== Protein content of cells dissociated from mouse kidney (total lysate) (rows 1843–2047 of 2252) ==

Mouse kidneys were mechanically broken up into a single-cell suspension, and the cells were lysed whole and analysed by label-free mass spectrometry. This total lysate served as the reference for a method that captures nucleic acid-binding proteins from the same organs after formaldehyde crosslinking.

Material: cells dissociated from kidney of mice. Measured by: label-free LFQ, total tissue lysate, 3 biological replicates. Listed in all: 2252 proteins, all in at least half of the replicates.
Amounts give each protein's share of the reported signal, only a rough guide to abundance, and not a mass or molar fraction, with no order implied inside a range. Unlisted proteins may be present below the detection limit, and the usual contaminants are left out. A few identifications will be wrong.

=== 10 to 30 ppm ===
Ano10; Cox7b; Cox7c; Degs1; Dhcr24; Hacd2; Lgals3bp; Mrps31; Myl12b; Prcp; Pts; Stx12.

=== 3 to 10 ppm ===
Aarsd1; Ahsa1; Alas1; Ambp; Ank2; Ap2a1; Ap3b1; Arf4; Arf6; Arfgap2; Arl3; Arl6; Aspdh; Atad2; Atl2; Atp6v1g3; Bola2; Bzw1; C3; Ca3.
Capn1; Capn2; Caprin1; Cask; Ccdc22; Ccdc93; Chchd7; Chmp4b; Chpt1; Ciao1; Cldn8; Cnn3; Cops5; Coro1b; Cpm; Cpne1; Cpsf2; Crk; Cryab; Ctsl.
Cutc; Cyp2a4; Cyp2e1; D2hgdh; Daglb; Ddx1; Dnajb12; Dnajc19; Dnajc28; Dpm3; Dusp3; Egfr; Ehd2; Eif2s2; Eif3e; Eif3f; Eif3h; Eif3l; Eif4g1; Eif4g2.
Elac2; Elmod2; Elob; Enpp6; Epb41l2; F11r; Fdx2; Flad1; Fn3krp; Galnt11; Gatad2a; Gfus; Gipc2; Gmds; Gmfb; Golga5; Gspt1; Gtpbp3; Gys1; H2ac12/H2aj/H2ac15/….
H4c1; Hexb; Hkdc1; Hm13; Hnrnpul1; Hprt1; Hspa4l; Iqgap2; Itpr3; Kcnj10; L3hypdh; Larp1; Luc7l2; Macroh2a1; Man1a1; Memo1; Mfge8; Mospd2; Mrc2; Mrpl16.
Mrpl57; Mrps18a; Msi2; Mterf2; Mtg1; Mup20/Mup3; Myo19; Myo7b; Nap1l1; Nt5c; Nudt3; Nudt6; Nudt9; Ociad2; Ogfod3; Parp14; Pbld2; Pde12; Pex11a; Pex19.
Pex3; Pin1; Pitpna; Plbd2; Pnpla6; Ppt2; Prkacb; Psip1; Psmc2; Psmc3; Psmc6; Psmd8; Ptdss1; Ptgr1; Ptprf; Pycr3; Pygb; Rbm3; Rbm47; Renbp.
Rfk; Rmdn2; Rpl34; Rps14; Rragc/Rragd; Rufy3; Ruvbl1; Sae1; Scarb2; Serpina1b/Serpina1e; Sgk2; Slc11a2; Slc16a10; Slc16a4; Slc25a17; Slc25a24; Slc25a44; Slc29a1; Slc6a8; Slc9a1.
Snx27; Snx9; Spcs3; Sptlc1; Sqstm1; Strn; Strn3; Stx8; Tap2; Tapt1; Tex264; Tial1; Tk2; Tmem106b; Tmem135; Tmem214; Tmem222; Tor1b; Tpmt; Trappc3.
Trpv4; Tstd3; Ttc36; Umps; Usp14; Vamp7; Vamp8; Vbp1; Vill; Vps13a; Vps45; Vti1b; Yif1b.